VIT_10s0003g04180, CSC1-like protein ERD4 in Vitis vinifera

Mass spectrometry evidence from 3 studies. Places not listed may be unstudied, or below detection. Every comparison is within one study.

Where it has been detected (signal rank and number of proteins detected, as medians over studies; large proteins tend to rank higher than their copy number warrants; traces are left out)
- berry skin [no. 86 of 1000 (1 study)]
- berry skin (Vitis vinifera with Vitis labrusca) [no. 100 of 820 (1 study)]
- berry skin (Vitis vinifera with Vitis berlandieri with Vitis riparia) [no. 120 of 1000 (1 study)]
- leaf petiole [no. 300 of 3900 (1 study)]
- leaf petiole (Vitis vinifera with Grapevine red blotch virus) [no. 340 of 4000 (1 study)]
- young leaf [no. 550 of 2400 (1 study)]
- leaf (Vitis vinifera with Grapevine red blotch virus) [no. 670 of 3000 (1 study)]
- berry mesocarp [no. 510 of 1400 (1 study)]
- young leaf (Vitis vinifera with Grapevine red blotch virus) [no. 790 of 2400 (1 study)]
- leaf [no. 930 of 2900 (1 study)]

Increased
- veraison vs pre-veraison, in berry mesocarp of Niagara Rosada grapevine: 1.6-fold (n=3)
- post-veraison vs pre-veraison, in berry mesocarp of Niagara Rosada grapevine: 1.6-fold (n=3)